Pla2g2a (Phospholipase A2, membrane associated), Rattus norvegicus

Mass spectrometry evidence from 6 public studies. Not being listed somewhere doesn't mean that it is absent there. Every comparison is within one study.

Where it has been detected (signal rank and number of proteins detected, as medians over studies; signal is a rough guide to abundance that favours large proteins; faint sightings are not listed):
blood  no. 260 of 1400 (1 study)
atrial cardiomyocytes  no. 1500 of 4400 (1 study)

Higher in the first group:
colonic epithelial cells isolated from male Wistar Munich rats; bile acid diet (1% w/w, 10 days) vs control diet: 2-fold (n=5)

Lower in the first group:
liver microsomal fraction of adult male Wistar rats; morphine (10 mg/kg daily, 10 days) vs saline control: 2-fold (n=3)
neonatal rat ventricular myocytes in culture; Tbx18 transduction vs GFP transduction: 2.2-fold (n=5)

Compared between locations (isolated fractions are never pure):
femoral bone tissue of rats; defect callus with scaffold vs contralateral bone, non-diabetic rats, 21 days: 2.3-fold lower (n=4)
femoral bone tissue of rats; defect callus with scaffold vs contralateral bone, diabetic rats, 21 days: 2.1-fold lower (n=4)